Title: Gallus gallus FCF1, PINc domain-containing protein

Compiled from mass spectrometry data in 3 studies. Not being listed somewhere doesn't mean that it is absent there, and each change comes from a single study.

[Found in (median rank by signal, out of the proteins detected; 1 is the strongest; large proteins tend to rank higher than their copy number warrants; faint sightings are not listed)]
chondrogenic micromass culture — no. 2700 of 5900 (1 study)
DT40 cells — no. 2500 of 4100 (1 study)
midbrain — no. 3400 of 5800 (1 study)

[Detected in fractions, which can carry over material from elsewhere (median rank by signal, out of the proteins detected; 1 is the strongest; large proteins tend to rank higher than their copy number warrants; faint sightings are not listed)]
DT40 cells, chromatin — no. 1600 of 5700 (1 study)

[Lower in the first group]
day 15 vs day 1 of chondrogenic culture, in chondrogenic micromass cultures from chicken embryonic limb bud chondroprogenitor cells: 2.4-fold (n=3)
day 6 vs day 1 of chondrogenic culture, in chondrogenic micromass cultures from chicken embryonic limb bud chondroprogenitor cells: 2.3-fold (n=3)